## Metabolites in mouse bone marrow-derived macrophages from Mlkl wild-type littermates, PBS-treated

Bone marrow cells from wild-type littermates of Mlkl knockout mice were differentiated into macrophages with M-CSF for a week and then given PBS for 24 hours as a mock treatment. MLKL is the pore-forming protein that executes necroptosis. Cell extracts in cold methanol were derivatized and analysed by gas chromatography–mass spectrometry for a targeted set of amino acids, organic acids and cholesterol.

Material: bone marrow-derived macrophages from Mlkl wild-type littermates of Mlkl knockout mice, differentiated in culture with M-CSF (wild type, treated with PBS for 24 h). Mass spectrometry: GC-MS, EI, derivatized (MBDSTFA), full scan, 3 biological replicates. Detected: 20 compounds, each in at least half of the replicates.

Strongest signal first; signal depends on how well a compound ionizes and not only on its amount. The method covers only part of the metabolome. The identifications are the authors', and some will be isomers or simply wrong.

Cholesterol
Glutamic acid
Lactic acid
Aspartic acid
Glycine
Tyrosine
Leucine
Isoleucine
Alanine
Pyruvic acid
Proline
Valine
Succinic acid
Citric acid
Malic acid
Fumaric acid
Lysine
Methionine
Glutamine
2-Oxoglutaric acid

Cholesterol gives by far the largest peak, followed by glutamate, lactate and aspartate, while TCA-cycle acids such as succinate, citrate, malate and 2-oxoglutarate are minor. Peak areas depend on each compound's derivatization and ionization, so they are not directly comparable between metabolites. Glutamine is low, and with this chemistry it can partly convert to other products during derivatization.